**GPT2 – Glucose-6-phosphate/phosphate translocator 2, chloroplastic in Arabidopsis thaliana**

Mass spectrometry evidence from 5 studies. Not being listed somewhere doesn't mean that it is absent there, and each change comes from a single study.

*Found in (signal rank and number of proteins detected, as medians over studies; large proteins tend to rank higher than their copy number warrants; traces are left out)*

* shoot	no. 1600 of 5300 (2 studies, 47 to 3200)
* seedling	no. 3300 of 5800 (1 study)
* whole plant	no. 5400 of 8400 (2 studies, 3800 to 7100)

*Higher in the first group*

* nitrogen starvation vs control with nitrogen, in atg7 knockout [Arabidopsis thaliana plants]: quantified only in atg7 N starvation (n=4)
* nitrogen starvation vs control with nitrogen, in atg8 nine-gene mutant [Arabidopsis thaliana plants]: quantified only in atg8 N starvation (n=4)

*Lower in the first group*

* 48 h phosphate resupply vs continued phosphate starvation [shoots of Arabidopsis thaliana seedlings]: 11x (n=4)
* carbon starvation vs control with carbon, in atg5 knockout [Arabidopsis thaliana plants]: 4.1x (n=4)